# CHK kinase-like domain-containing protein (5563971) in Aedes aegypti [Q17DW7]

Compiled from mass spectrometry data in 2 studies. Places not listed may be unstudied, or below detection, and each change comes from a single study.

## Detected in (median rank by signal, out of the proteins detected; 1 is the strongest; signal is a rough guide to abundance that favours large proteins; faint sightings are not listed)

- midgut  #390 of 2900 (1 study)
- Aag-2 cells  #500 of 1400 (1 study)
- Aag-2 cells (Aedes aegypti with Chikungunya virus)  #540 of 1300 (1 study)